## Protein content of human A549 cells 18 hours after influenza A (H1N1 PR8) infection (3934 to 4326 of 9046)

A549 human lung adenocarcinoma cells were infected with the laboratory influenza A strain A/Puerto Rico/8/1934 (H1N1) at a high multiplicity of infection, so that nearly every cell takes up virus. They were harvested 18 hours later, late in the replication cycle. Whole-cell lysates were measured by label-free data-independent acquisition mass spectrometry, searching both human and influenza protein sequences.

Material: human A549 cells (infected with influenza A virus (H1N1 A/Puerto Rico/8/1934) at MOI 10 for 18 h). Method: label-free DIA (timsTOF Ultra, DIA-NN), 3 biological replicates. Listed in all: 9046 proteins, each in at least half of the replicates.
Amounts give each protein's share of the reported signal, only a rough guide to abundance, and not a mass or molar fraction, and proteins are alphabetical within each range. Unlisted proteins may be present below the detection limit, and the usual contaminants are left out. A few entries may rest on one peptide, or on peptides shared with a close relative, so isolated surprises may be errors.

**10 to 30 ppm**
* Iron-sulfur clusters transporter ABCB7, mitochondrial (ABCB7)
* Mitochondrial potassium channel ATP-binding subunit (ABCB8)
* sn-1-specific diacylglycerol lipase ABHD11 (ABHD11)
* BRISC complex subunit Abraxas 2 (ABRAXAS2)
* Activator of basal transcription 1 (ABT1)
* Isobutyryl-CoA dehydrogenase, mitochondrial (ACAD8)
* Aminoacylase-1 (ACY1)
* ADP-ribosylhydrolase ARH1 (ADPRH)
* Proteasomal ubiquitin receptor ADRM1 (ADRM1)
* A-kinase anchor protein 17A (AKAP17A)
* A-kinase anchor protein 9 (AKAP9)
* Ankyrin repeat and EF-hand domain-containing protein 1 (ANKEF1)
* Serine/threonine-protein phosphatase 6 regulatory ankyrin repeat subunit A (ANKRD28)
* AP-1 complex subunit gamma-like 2 (AP1G2)
* Aprataxin (APTX)
* Arf-GAP with Rho-GAP domain, ANK repeat and PH domain-containing protein 1 (ARAP1)
* ADP-ribosylation factor-related protein 1 (ARFRP1)
* Rho guanine nucleotide exchange factor 10 (ARHGEF10)
* Rho guanine nucleotide exchange factor 7 (ARHGEF7)
* ADP-ribosylation factor-like protein 6-interacting protein 4 (ARL6IP4)
* Armadillo repeat-containing protein 6 (ARMC6)
* Beta-arrestin-2 (ARRB2)
* Histone chaperone ASF1A (ASF1A)
* Tether containing UBX domain for GLUT4 (ASPSCR1)
* Autophagy-related protein 101 (ATG101)
* Autophagy-related protein 9A (ATG9A)
* Serine-protein kinase ATM (ATM)
* V-type proton ATPase 116 kDa subunit a 2 (ATP6V0A2)
* BAG family molecular chaperone regulator 1 (BAG1)
* BAR/IMD domain-containing adapter protein 2 (BAIAP2)
* B-cell receptor-associated protein 29 (BCAP29)
* B-cell lymphoma 3 protein (BCL3)
* B-cell CLL/lymphoma 9-like protein (BCL9L)
* RecQ-like DNA helicase BLM (BLM)
* BRCA1-associated protein (BRAP)
* Bromodomain and WD repeat-containing protein 3 (BRWD3)
* Uncharacterized protein C14orf119 (C14orf119)
* UPF0729 protein C18orf32 (C18orf32)
* Protein C19orf12 (C19orf12)
* Leydig cell tumor 10 kDa protein homolog (C19orf53)
* C2 domain-containing protein 5 (C2CD5)
* Caspase activity and apoptosis inhibitor 1 (CAAP1)
* Calcium/calmodulin-dependent protein kinase type II subunit gamma (CAMK2G)
* Guided entry of tail-anchored proteins factor CAMLG (CAMLG)
* F-actin-uncapping protein LRRC16A (CARMIL1)
* Carnosine N-methyltransferase (CARNMT1)
* Core-binding factor subunit beta (CBFB)
* E3 ubiquitin-protein ligase CBL (CBL)
* Thyroid transcription factor 1-associated protein 26 (CCDC59)
* G1/S-specific cyclin-D1 (CCND1)
* Cyclin-K (CCNK)
* CD70 antigen (CD70)
* Cyclin-dependent kinase 4 (CDK4)
* Cell adhesion molecule CEACAM6 (CEACAM6)
* Centrosomal protein of 41 kDa (CEP41)
* Liver carboxylesterase 1 (CES1)
* Complement factor H (CFH)
* Chromodomain-helicase-DNA-binding protein 1-like (CHD1L)
* CLIP-associating protein 2 (CLASP2)
* CAP-Gly domain-containing linker protein 2 (CLIP2)
* Calmin (CLMN)
* CCR4-NOT transcription complex subunit 7 (CNOT7)
* Conserved oligomeric Golgi complex subunit 1 (COG1)
* Conserved oligomeric Golgi complex subunit 2 (COG2)
* Conserved oligomeric Golgi complex subunit 4 (COG4)
* Conserved oligomeric Golgi complex subunit 5 (COG5)
* Conserved oligomeric Golgi complex subunit 6 (COG6)
* Conserved oligomeric Golgi complex subunit 7 (COG7)
* Coronin-7 (CORO7)
* Heme A synthase COX15 (COX15)
* Cytochrome c oxidase assembly protein COX16 homolog, mitochondrial (COX16)
* Cytoplasmic polyadenylation element-binding protein 2 (CPEB2)
* Copine-8 (CPNE8)
* Protein disulfide isomerase CRELD2 (CRELD2)
* Quinone oxidoreductase-like protein 1 (CRYZL1)
* Di-N-acetylchitobiase (CTBS)
* Transcriptional repressor CTCF (CTCF)
* RNA polymerase II subunit A C-terminal domain phosphatase (CTDP1)
* Beta-catenin-interacting protein 1 (CTNNBIP1)
* Spliceosome-associated protein CWC27 homolog (CWC27)
* Cytochrome b-245 light chain (CYBA)
* Dephospho-CoA kinase domain-containing protein (DCAKD)
* DET1- and DDB1-associated protein 1 (DDA1)
* ATP-dependent RNA helicase DDX51 (DDX51)
* Protein diaphanous homolog 2 (DIAPH2)
* Dynein axonemal assembly factor 10 (DNAAF10)
* Dynamin-binding protein (DNMBP)
* Dedicator of cytokinesis protein 11 (DOCK11)
* Zinc finger protein ubi-d4 (DPF2)
* Dystonin (DST)
* Selenocysteine-specific elongation factor (EEFSEC)
* Probable RNA-binding protein EIF1AD (EIF1AD)
* Protein 4.1 (EPB41)
* General transcription and DNA repair factor IIH helicase subunit XPD (ERCC2)
* DNA repair endonuclease XPF (ERCC4)
* ETS domain-containing transcription factor ERF (ERF)
* Endoplasmic reticulum-Golgi intermediate compartment protein 2 (ERGIC2)
* Transcription factor ETV6 (ETV6)
* Envoplakin (EVPL)
* Exocyst complex component 6B (EXOC6B)
* Oxaloacetate tautomerase FAHD1, mitochondrial (FAHD1)
* F-box/LRR-repeat protein 18 (FBXL18)
* F-box only protein 2 (FBXO2)
* F-box only protein 7 (FBXO7)
* F-BAR domain only protein 2 (FCHO2)
* Protein fem-1 homolog B (FEM1B)
* FYVE, RhoGEF and PH domain-containing protein 6 (FGD6)
* Acidic fibroblast growth factor intracellular-binding protein (FIBP)
* Mitochondrial fission 1 protein (FIS1)
* Formin-like protein 2 (FMNL2)
* Formin-binding protein 1 (FNBP1)
* Fibronectin type III domain-containing protein 3B (FNDC3B)
* FAD-dependent oxidoreductase domain-containing protein 1 (FOXRED1)
* Follistatin-related protein 1 (FSTL1)
* Frataxin, mitochondrial (FXN)
* Polypeptide N-acetylgalactosaminyltransferase 10 (GALNT10)
* Polypeptide N-acetylgalactosaminyltransferase 4 (GALNT4)
* Transcriptional repressor p66-alpha (GATAD2A)
* Glycine amidinotransferase, mitochondrial (GATM)
* Gem-associated protein 2 (GEMIN2)
* Ribosome-releasing factor 2, mitochondrial (GFM2)
* DNA replication complex GINS protein SLD5 (GINS4)
* mRNA export factor GLE1 (GLE1)
* Glomulin (GLMN)
* Glutamate dehydrogenase 2, mitochondrial (GLUD2)
* Glucosamine-6-phosphate deaminase 2 (GNPDA2)
* Golgin subfamily A member 7 (GOLGA7)
* Golgi SNAP receptor complex member 2 (GOSR2)
* Glycerol-3-phosphate acyltransferase 3 (GPAT3)
* G protein-coupled receptor kinase 6 (GRK6)
* General transcription factor IIF subunit 1 (GTF2F1)
* General transcription factor IIH subunit 2 (GTF2H2/GTF2H2C)
* GTP-binding protein 1 (GTPBP1)
* GTP-binding protein 10 (GTPBP10)
* Glycogen [starch] synthase, muscle (GYS1)
* GDH/6PGL endoplasmic bifunctional protein (H6PD)
* Hereditary hemochromatosis protein (HFE)
* Protein Hikeshi (HIKESHI)
* Zinc finger protein 40 (HIVEP1)
* HLA class I histocompatibility antigen, B alpha chain (HLA-B)
* Immunoglobulin superfamily member 3 (IGSF3)
* Inositol polyphosphate 1-phosphatase (INPP1)
* Integrator complex subunit 10 (INTS10)
* Isochorismatase domain-containing protein 2 (ISOC2)
* Integrin beta-4 (ITGB4)
* Protein ITPRID2 (ITPRID2)
* Histone acetyltransferase KAT7 (KAT7)
* Voltage-gated potassium channel subunit beta-2 (KCNAB2)
* Lysine-specific demethylase 5C (KDM5C)
* Kinesin-like protein KIF15 (KIF15)
* Kinesin-like protein KIF1C (KIF1C)
* Kinesin-like protein KIF3A (KIF3A)
* DNA/RNA-binding protein KIN17 (KIN)
* Histone-lysine N-methyltransferase 2D (KMT2D)
* KxDL motif-containing protein 1 (KXD1)
* Kynurenine--oxoglutarate transaminase 3 (KYAT3)
* LINE-1 retrotransposable element ORF1 protein (L1RE1)
* LanC-like protein 2 (LANCL2)
* Galectin-9 (LGALS9)
* LIM and calponin homology domains-containing protein 1 (LIMCH1)
* Acyl-CoA:lysophosphatidylglycerol acyltransferase 1 (LPGAT1)
* DISP complex protein LRCH3 (LRCH3)
* Leucine-rich repeat-containing protein 20 (LRRC20)
* E3 ubiquitin-protein ligase listerin (LTN1)
* ADP-ribose glycohydrolase MACROD1 (MACROD1)
* Mitotic spindle assembly checkpoint protein MAD2A (MAD2L1)
* Endoplasmic reticulum mannosyl-oligosaccharide 1,2-alpha-mannosidase (MAN1B1)
* MAP7 domain-containing protein 1 (MAP7D1)
* MAP kinase-activated protein kinase 2 (MAPKAPK2)
* Methionine--tRNA ligase, mitochondrial (MARS2)
* Methyl-CpG-binding domain protein 3 (MBD3)
* Germinal-center associated nuclear protein (MCM3AP)
* Midasin (MDN1)
* tRNA N(3)-cytidine methyltransferase METTL2B (METTL2B)
* Mitochondrial fission factor (MFF)
* Microsomal glutathione S-transferase 2 (MGST2)
* Mid1-interacting protein 1 (MID1IP1)
* Malonyl-CoA decarboxylase, mitochondrial (MLYCD)
* Multiple PDZ domain protein (MPDZ)
* Myelin protein zero-like protein 1 (MPZL1)
* Large ribosomal subunit protein bL28m (MRPL28)
* Large ribosomal subunit protein mL53 (MRPL53)
* Myocardin-related transcription factor B (MRTFB)
* DNA mismatch repair protein Msh3 (MSH3)
* Metastasis-associated protein MTA3 (MTA3)
* Mitochondrial amidoxime reducing component 2 (MTARC2)
* Transcription termination factor 3, mitochondrial (MTERF3)
* Mitochondrial ribosome-associated GTPase 1 (MTG1)
* E3 ubiquitin-protein ligase MYCBP2 (MYCBP2)
* Myosin light chain kinase, smooth muscle (MYLK)
* Unconventional myosin-XVB (MYO15B)
* Unconventional myosin-Vc (MYO5C)
* NEDD4-binding protein 1 (N4BP1)
* NBAS subunit of NRZ tethering complex (NBAS)
* Nuclear receptor corepressor 2 (NCOR2)
* Nucleoporin NDC1 (NDC1)
* Acyl carrier protein, mitochondrial (NDUFAB1)
* Nectin-2 (NECTIN2)
* Nuclear factor of activated T-cells 5 (NFAT5)
* Nuclear transcription factor Y subunit beta (NFYB)
* U3 small nucleolar RNA-associated protein NOL7 (NOL7)
* Nucleolar protein 8 (NOL8)
* Nucleolar MIF4G domain-containing protein 1 (NOM1)
* Nostrin (NOSTRIN)
* Nuclear receptor-binding protein (NRBP1)
* Endonuclease III-like protein 1 (NTHL1)
* NEDD8 ultimate buster 1 (NUB1)
* Nucleotide triphosphate diphosphatase NUDT15 (NUDT15)
* Nucleoporin NUP35 (NUP35)
* Nuclear pore complex protein Nup50 (NUP50)
* NTF2-related export protein 1 (NXT1)
* Calcium release-activated calcium channel protein 1 (ORAI1)
* Origin recognition complex subunit 4 (ORC4)
* Protein OS-9 (OS9)
* Protein-arginine deiminase type-3 (PADI3)
* Serine/threonine-protein kinase PAK 1 (PAK1)
* Mitochondrial import inner membrane translocase subunit TIM16 (PAM16)
* Protein polybromo-1 (PBRM1)
* PDZ domain-containing protein 8 (PDZD8)
* Peroxisomal targeting signal 1 receptor (PEX5)
* Peroxisomal ATPase PEX6 (PEX6)
* Lysine-specific demethylase PHF2 (PHF2)
* Phytanoyl-CoA dioxygenase, peroxisomal (PHYH)
* Phosphatidylinositol 4-kinase beta (PI4KB)
* GPI-anchor transamidase component PIGS (PIGS)
* Peptidyl-prolyl cis-trans isomerase NIMA-interacting 1 (PIN1)
* Serine/threonine-protein kinase N1 (PKN1)
* Plakophilin-2 (PKP2)
* Pleckstrin homology domain-containing family F member 1 (PLEKHF1)
* Paraneoplastic antigen Ma1 (PNMA1)
* Podocalyxin (PODXL)
* Protein O-glucosyltransferase 3 (POGLUT3)
* Pogo transposable element with ZNF domain (POGZ)
* DNA-directed RNA polymerase II subunit RPB7 (POLR2G)
* Proteasome maturation protein (POMP)
* Liprin-beta-2 (PPFIBP2)
* Protein phosphatase 1H (PPM1H)
* Protein phosphatase 1 regulatory subunit 12C (PPP1R12C)
* Protein phosphatase 1 regulatory subunit 16A (PPP1R16A)
* Serine/threonine-protein phosphatase 2A 56 kDa regulatory subunit alpha isoform (PPP2R5A)
* 5'-AMP-activated protein kinase subunit beta-1 (PRKAB1)
* Mitochondrial ribonuclease P catalytic subunit (PRORP)
* Phosphoribosyltransferase domain-containing protein 1 (PRTFDC1)
* Exopolyphosphatase PRUNE1 (PRUNE1)
* Proteasome activator complex subunit 4 (PSME4)
* Pumilio homolog 2 (PUM2)
* Transcriptional regulator protein Pur-beta (PURB)
* Queuine tRNA-ribosyltransferase catalytic subunit 1 (QTRT1)
* Ras-related protein Rab-27A (RAB27A)
* Rab GTPase-binding effector protein 2 (RABEP2)
* Ral GTPase-activating protein subunit beta (RALGAPB)
* Ran-binding protein 6 (RANBP6)
* Ribonucleoprotein PTB-binding 1 (RAVER1)
* RB-associated KRAB zinc finger protein (RBAK)
* RNA-binding protein 4B (RBM4B)
* RNA-binding protein with multiple splicing (RBPMS)
* Receptor expression-enhancing protein 4 (REEP4)
* DNA-binding protein REPIN1 (REPIN1)
* RANBP2-like and GRIP domain-containing protein 5/6 (RGPD5)
* Regulator of G-protein signaling 18 (RGS18)
* Regulator of microtubule dynamics protein 3 (RMDN3)
* Required for meiotic nuclear division protein 1 homolog (RMND1)
* Ribonuclease 4 (RNASE4)
* E3 ubiquitin-protein ligase RNF14 (RNF14)
* E3 ubiquitin-protein ligase RNF170 (RNF170)
* E3 ubiquitin-protein ligase RNF181 (RNF181)
* RPA-interacting protein (RPAIN)
* Ribonuclease P protein subunit p14 (RPP14)
* Ribonuclease P protein subunit p38 (RPP38)
* Replication termination factor 2 (RTF2)
* RWD domain-containing protein 2A (RWDD2A)
* Selenocysteine lyase (SCLY)
* Stromal cell-derived factor 2 (SDF2)
* Succinate dehydrogenase cytochrome b560 subunit, mitochondrial (SDHC)
* SEC14-like protein 1 (SEC14L1)
* Selenoprotein N (SELENON)
* Thioredoxin reductase-like selenoprotein T (SELENOT)
* Sentrin-specific protease 3 (SENP3)
* Septin-8 (SEPTIN8)
* Serpin B8 (SERPINB8)
* Histone-lysine N-methyltransferase SETD1A (SETD1A)
* Splicing factor, suppressor of white-apricot homolog (SFSWAP)
* Sideroflexin-4 (SFXN4)
* SH3 domain-binding protein 5-like (SH3BP5L)
* Leucine-rich repeat protein SHOC-2 (SHOC2)
* Sigma non-opioid intracellular receptor 1 (SIGMAR1)
* NAD-dependent protein deacylase sirtuin-5, mitochondrial (SIRT5)
* Mitochondrial ornithine transporter 1 (SLC25A15)
* Mitochondrial carnitine/acylcarnitine carrier protein (SLC25A20)
* Anion exchange protein 2 (SLC4A2)
* Sodium- and chloride-dependent taurine transporter (SLC6A6)
* SWI/SNF-related matrix-associated actin-dependent regulator of chromatin subfamily A-like protein 1 (SMARCAL1)
* SWI/SNF-related matrix-associated actin-dependent regulator of chromatin subfamily D member 1 (SMARCD1)
* Structural maintenance of chromosomes flexible hinge domain-containing protein 1 (SMCHD1)
* Telomerase-binding protein EST1A (SMG6)
* Small integral membrane protein 20 (SMIM20)
* E3 ubiquitin-protein ligase SMURF2 (SMURF2)
* Gamma-synuclein (SNCG)
* Spermatogenesis-associated protein 20 (SPATA20)
* Mitochondrial inner membrane m-AAA protease component paraplegin (SPG7)
* Spindlin interactor and repressor of chromatin-binding protein (SPINDOC)
* Protein SPT2 homolog (SPTY2D1)
* Helicase SRCAP (SRCAP)
* Protein phosphatase Slingshot homolog 1 (SSH1)
* Cohesin subunit SA-1 (STAG1)
* StAR-related lipid transfer protein 9 (STARD9)
* Starch-binding domain-containing protein 1 (STBD1)
* STING ER exit protein (STEEP1)
* Serine/threonine-protein kinase 4 (STK4)
* Syntaxin-17 (STX17)
* Syntaxin-18 (STX18)
* Syntaxin-3 (STX3)
* Syntaxin-binding protein 1 (STXBP1)
* Sulfotransferase 2B1 (SULT2B1)
* Nesprin-1 (SYNE1)
* Synaptogyrin-1 (SYNGR1)
* Transforming acidic coiled-coil-containing protein 3 (TACC3)
* Tax1-binding protein 1 (TAX1BP1)
* TBC1 domain family member 17 (TBC1D17)
* TBC1 domain family member 24 (TBC1D24)
* Ribosome quality control complex subunit TCF25 (TCF25)
* V-type proton ATPase 116 kDa subunit a 3 (TCIRG1)
* G/T mismatch-specific thymine DNA glycosylase (TDG)
* Terminal nucleotidyltransferase 4B (TENT4B)
* Calcineurin B homologous protein 3 (TESC)
* Alpha-globin transcription factor CP2 (TFCP2)
* THO complex subunit 7 (THOC7)
* Mitochondrial import inner membrane translocase subunit Tim22 (TIMM22)
* Mitochondrial import inner membrane translocase subunit Tim29 (TIMM29)
* Complex I assembly factor TIMMDC1, mitochondrial (TIMMDC1)
* Metalloproteinase inhibitor 1 (TIMP1)
* TLC domain-containing protein 3A (TLCD3A)
* Serine/threonine-protein kinase tousled-like 2 (TLK2)
* Talin-2 (TLN2)
* Calcium load-activated calcium channel (TMCO1)
* Transmembrane emp24 domain-containing protein 1 (TMED1)
* Transmembrane protein 115 (TMEM115)
* Tumor necrosis factor receptor superfamily member 10B (TNFRSF10B)
* Transportin-2 (TNPO2)
* Torsin-3A (TOR3A)
* Tumor protein p53-inducible protein 11 (TP53I11)
* Trophoblast glycoprotein (TPBG)
* EKC/KEOPS complex subunit TPRKB (TPRKB)
* TRAF-type zinc finger domain-containing protein 1 (TRAFD1)
* Three-prime repair exonuclease 1 (TREX1)
* E3 ubiquitin-protein ligase TRIM34 (TRIM34)
* E3 ubiquitin-protein ligase TRIM4 (TRIM4)
* TRIO and F-actin-binding protein (TRIOBP)
* Activating signal cointegrator 1 (TRIP4)
* tRNA:m(4)X modification enzyme TRM13 homolog (TRMT13)
* Tuberin (TSC2)
* tRNA-splicing endonuclease subunit Sen15 (TSEN15)
* tRNA-splicing endonuclease subunit Sen54 (TSEN54)
* U5 small nuclear ribonucleoprotein TSSC4 (TSSC4)
* Gamma-tubulin complex component 3 (TUBGCP3)
* Gamma-tubulin complex component 5 (TUBGCP5)
* Terminal uridylyltransferase 7 (TUT7)
* Gamma-taxilin (TXLNG)
* UDP-N-acetylhexosamine pyrophosphorylase-like protein 1 (UAP1L1)
* Ubiquitin-associated and SH3 domain-containing protein A (UBASH3A)
* Ubiquitin-conjugating enzyme E2 Q1 (UBE2Q1)
* Ubiquitin conjugation factor E4 B (UBE4B)
* E3 ubiquitin-protein ligase UBR1 (UBR1)
* E3 ubiquitin-protein ligase UBR5 (UBR5)
* E3 ubiquitin-protein ligase UHRF2 (UHRF2)
* Cytochrome b-c1 complex subunit 10 (UQCR11)
* Uroporphyrinogen decarboxylase (UROD)
* Vesicle transport protein USE1 (USE1)
* U3 small nucleolar RNA-associated protein 25 homolog (UTP25)
* UDP-glucuronic acid decarboxylase 1 (UXS1)
* Protein UXT (UXT)
* Vacuolar protein sorting-associated protein 18 homolog (VPS18)
* Vacuolar protein sorting-associated protein 37A (VPS37A)
* von Willebrand factor A domain-containing protein 8 (VWA8)
* WD repeat-containing protein 13 (WDR13)
* WD repeat domain phosphoinositide-interacting protein 3 (WDR45B)
* Integrator complex assembly factor WDR73 (WDR73)
* WD repeat-containing protein 75 (WDR75)
* WAS/WASL-interacting protein family member 2 (WIPF2)
* Serine/threonine-protein kinase WNK2 (WNK2)
* Telomerase Cajal body protein 1 (WRAP53)
* Bifunctional 3'-5' exonuclease/ATP-dependent helicase WRN (WRN)
* ATPase WRNIP1 (WRNIP1)
* Transcriptional coactivator YAP1 (YAP1)
* Zinc finger and BTB domain-containing protein 38 (ZBTB38)
* Zinc finger and BTB domain-containing protein 41 (ZBTB41)
* Zinc finger CCHC domain-containing protein 3 (ZCCHC3)
* Palmitoyltransferase ZDHHC13 (ZDHHC13)
* Zinc finger FYVE domain-containing protein 16 (ZFYVE16)
* Zinc finger MYM-type protein 3 (ZMYM3)
* MYND-type zinc finger-containing chromatin reader ZMYND8 (ZMYND8)
* Zinc finger protein 408 (ZNF408)
* Zinc finger ZZ-type and EF-hand domain-containing protein 1 (ZZEF1)